## Sugars and organic acids in Plasmodiophora brassicae-inoculated roots of a clubroot-resistant Brassica napus line, day 1

A clubroot-resistant doubled-haploid line of oilseed rape was inoculated with Plasmodiophora brassicae pathotype 3H. Roots were collected one day after inoculation and analysed by hydrophilic-interaction LC-MS in negative mode, with several seedlings pooled per sample. The targeted compounds are sugars and organic acids of central carbon metabolism, which pathogens and host defences both draw upon.

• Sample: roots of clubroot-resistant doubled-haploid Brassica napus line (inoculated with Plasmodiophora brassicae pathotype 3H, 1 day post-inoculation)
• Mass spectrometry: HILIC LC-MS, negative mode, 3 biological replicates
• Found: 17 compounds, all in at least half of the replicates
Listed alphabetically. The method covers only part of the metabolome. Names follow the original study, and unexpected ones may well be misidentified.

• 2-Hydroxyglutaric acid
• 2-Oxoglutaric acid
• cis-Aconitic acid
• Citric acid
• Fructose
• Fumaric acid
• Gluconic acid
• Glucose
• Lactic acid
• Malic acid
• Mannitol
• Pyruvic acid
• Ribose
• Ribose 5-phosphate
• Sedoheptulose 7-phosphate
• Succinic acid
• Sucrose

Nearly all the tricarboxylic acid cycle intermediates are represented, together with pyruvate, lactate, and pentose phosphate pathway sugars and sugar phosphates. Mannitol is also included; it is not a typical major carbohydrate of Brassica roots.